Title: dus3l tRNA-dihydrouridine(47) synthase [NAD(P)(+)], Danio rerio

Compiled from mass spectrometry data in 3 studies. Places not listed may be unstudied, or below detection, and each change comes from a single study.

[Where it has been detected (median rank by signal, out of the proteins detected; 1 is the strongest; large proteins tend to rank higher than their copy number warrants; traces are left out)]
  liver  rank 1800 of 5200 (1 study)
  PAC2 cells  rank 2300 of 6400 (1 study)
  sperm  rank 3200 of 4700 (1 study)